== tldD (Metalloprotease TldD) in Escherichia coli ==

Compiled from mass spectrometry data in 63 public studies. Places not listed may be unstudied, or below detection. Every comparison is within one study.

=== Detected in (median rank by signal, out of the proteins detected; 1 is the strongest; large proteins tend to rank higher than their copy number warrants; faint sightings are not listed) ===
cultured cells (Escherichia coli with Piromyces finnis); no. 500 of 1600 (1 study)
adhered cells; no. 430 of 1000 (1 study)
biofilm; no. 650 of 2100 (2 studies, 620 to 680)
cultured cells (Escherichia coli with Escherichia virus T7); no. 760 of 2700 (1 study)
cultured cells; no. 660 of 1700 (56 studies, middle half 540 to 780)
cultured cells (Escherichia coli with Eggerthella lenta); no. 770 of 1300 (1 study)
cultured cells (Escherichia coli with Escherichia phage hildybeyeler); no. 1000 of 2400 (1 study)

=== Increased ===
90 min outgrowth vs stationary phase (0 min), in Escherichia coli K-12 cells growing in LB: 1.5x (n=2)
evolved K4Me2 vs K4e parental strain, in engineered formatotrophic Escherichia coli K4 strains: 2.3x (n=3)
EPEC-0 infection (2 h) vs uninfected, in human SNU-C5 colorectal cancer cells: 10x (n=2)
EPEC-1 infection (2 h) vs uninfected, in human SNU-C5 colorectal cancer cells: 56x (n=2)
EPEC-2 infection (2 h) vs uninfected, in human SNU-C5 colorectal cancer cells: 46x (n=2)
EPEC-1 TirAA infection (2 h) vs uninfected, in human SNU-C5 colorectal cancer cells: 67x (n=2)

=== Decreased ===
exponential phase vs lag phase, in OOPS interphase (protein-RNA adducts) from UV-cross-linked Escherichia coli K-12 DH5α cells grown in M9LB medium: 1.3x (n=3)
hfq deletion vs wild type, in Escherichia coli K-12 MG1655 cells grown in Gutnick minimal medium and nitrogen-starved for 24 h: 1.4x (n=3)